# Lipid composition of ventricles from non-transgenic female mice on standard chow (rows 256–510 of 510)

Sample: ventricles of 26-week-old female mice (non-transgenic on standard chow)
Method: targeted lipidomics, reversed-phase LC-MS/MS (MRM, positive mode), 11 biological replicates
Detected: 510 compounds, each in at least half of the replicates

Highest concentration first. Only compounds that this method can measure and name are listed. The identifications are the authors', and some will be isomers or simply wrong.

PE 16:0_20:3; PE O-18:1/22:6; SM 18:2;O2/23:0; PI 18:0_22:4; PC O-18:0/22:6; PC 33:2; PE 17:0_20:4; SM 17:1;O2/16:0; PC O-18:1/18:2; PE 16:0_16:0; PC 15-MHDA_22:6; PC O-18:0/18:2; LPC 22:6;O; CE 17:0; SM 18:2;O2/16:0; PC O-42:8; PC 15-MHDA_18:2; PI 17:0_20:4; LPE P-18:1; Cer 18:0;O2/22:0; CE 18:2;O; PC 28:0; Cer 18:0;O2/24:0; PE P-20:0/18:2; PC P-18:0/20:4.
PC 14:0_22:6; HexCer 18:1;O2/24:0; LPC O-16:0; PE P-18:1/18:1; GM3 18:1;O2/20:0; PA 36:2; Sphingosine; SM 16:1;O2/24:1; PC O-18:0/18:1; PE O-18:0/20:4; SM 17:1;O2/24:1; PA 40:6; CE 17:1; PC O-16:0/20:3; GM3 18:1;O2/22:0; CE 18:0; PC 39:5; PC P-36:3; SM 43:1;O2; PC 36:4;O; PC P-18:0/22:5; PC 42:10; LPC P-16:0; PC O-18:0/20:4; Cer 17:1;O2/22:0.
PC 15:0_20:4; PE P-18:0/20:5; PE P-17:0/20:4; LPI 18:0; PC 36:6; Cer 18:0;O2/16:0; PC 15-MHDA_18:1; TG O-54:3; LPC 16:1; Cer 18:0;O2/24:1; PE 17:0_18:2; PC 42:9; CE 22:6;O; PE P-16:0/20:5; PE P-20:0/18:1; PC P-18:0/18:2; PC 15:0_20:3; HexCer 18:1;O2/22:0; CE 22:5; PS 38:5; LPC 17:0; PA 36:3; PC O-36:5; PC 38:7; CE 20:4;O.
PC 44:12; PI 16:0_20:3; TG O-52:1; GM3 18:1;O2/18:0; PC O-18:1/18:1; PE O-18:0/22:5; SM 42:4; PC 42:6; PE 16:0_18:3; CE 24:0; PIP 38:4; SM 40:3;O2; SM 18:1;O2/14:0 or SM 16:1;O2/16:0; PE 20:0_20:4; LPI 20:4; PA 36:1; PC O-36:0; PE P-16:0/20:3; PE O-34:1; PC 20:0_20:4; PE P-18:1/22:4; TG O-54:4; DE 16:0; SM 40:4;O2; PE O-16:0/20:4.
PE O-16:0/22:4; LPC 20:3; SM 18:0;O2/22:0; TG O-50:2; PC 17:1_18:2; Cer 17:1;O2/24:1; PC P-18:1/18:1; LPC 19:0; Cer 17:1;O2/24:0; CE 20:0; PC 34:2;O; PE P-20:1/20:4; DG 18:1_20:5; PC 42:5; LPC O-18:1; SM 37:2;O2; Hex3Cer 18:1;O2/18:0; PE 17:0_18:1; PI 18:0_20:2; TG O-54:2; PA 36:4; SM 41:0;O2; PC O-40:5; LPC 22:4; PE 16:1_20:4.
LPC 17:1; GM3 18:2;O2/24:1; PC 15-MHDA_20:4; PC P-17:0/20:4; Cer 17:1;O2/23:0; PC 14:0_20:4; SM 43:2;O2; PE P-18:0/20:3; PC P-16:0/20:5; PC P-16:0/16:1; GM3 18:1;O2/16:0; Cer 18:1;O/22:0; PI 17:0_18:2; HexCer 18:1;O2/20:0; PC P-35:2; PI 16:0_16:0; HexCer 18:1;O2/24:1; CE 22:0; PC 42:2; SM 44:1;O2; DE 18:2; LPC 20:1; PE O-16:0/18:2; Cer 18:0;O2/18:0; LPC 14:0.
PE O-18:1/18:2; LPC P-18:0; PC O-16:0/18:0; Cer 18:1;O2/26:0; PI 20:0_20:4; PE 16:0_20:5; PE P-18:0/18:3; PC P-15:0/20:4; DE 18:1; PE P-16:0/18:3; Hex3Cer 18:1;O2/22:0; PC P-42:5; LPC 18:3; PC O-32:1; HexCer 18:1;O2/18:0; DE 20:5; SM 16:1;O2/19:0; LPC 20:0; Hex3Cer 18:1;O2/16:0; SM 44:2;O2; LPC 20:4;O; Hex2Cer 18:1;O2/24:1; LPC O-18:0; PC 31:1; PI 39:6.
PC O-32:2; TG O-52:0; PC 34:5; LPC 19:1; LPC P-18:1; PE 16:1_18:2; Cer 16:1;O2/24:0; LPC 24:0; CE 20:1; PE O-16:0/20:3; Hex3Cer 18:1;O2/24:1; PC P-16:0/18:3; LPC 20:2; Cer 18:1;O/24:0; CE 22:4; Cer 18:1;O/24:1; PI 17:0_18:1; CE 24:1; Cer 17:1;O2/16:0; Cer 20:1;O2/24:0; LPI 18:2; PE P-18:1/20:5; PC 42:3; Cer 18:1;O/20:0; CE 20:2.
Cer 19:1;O2/24:0; Cer 18:0;O/22:0; PC 42:4; PC O-34:4; PC O-42:4; PI 16:0_16:1; PE O-36:5; DE 22:6; Cer 18:0;O/20:0; LPC 15-MHDA; GM3 18:1;O2/24:1; DE 20:4; PC P-16:0/14:0; CE 22:1; SM 44:3;O2; CAR 18:1;OH; Cer 20:1;O2/26:0; LPC O-20:0; SM 19:1;O2/24:1; LPC 26:0; PC O-42:7; SM 18:2;O2/18:1; SM 18:2;O2/17:0; PC O-42:6; Cer 20:1;O2/22:0.
SM 18:0;O2/14:0; LPC 22:1; PC 44:5; PC P-20:0/20:4; PC P-44:5; PC O-44:6; PC 44:4; SM 18:2;O2/14:0; LPC 20:5; CAR 18:1; CAR 18:0; HexCer 18:2;O2/22:0; SM 17:1;O2/14:0; PC 35:5; SM 34:3;O2; PE 15-MHDA_18:2; CAR 18:0;OH; CAR 16:0; Cer 18:0;O/24:1; LPC O-22:0; Cer 18:0;O/24:0; Hex3Cer 18:1;O2/24:0; LPC O-24:1; PC O-42:5; CAR 24:0;OH.
CAR 24:1;OH; LPC O-22:1; PC O-46:8; CAR 24:0; CAR 24:1.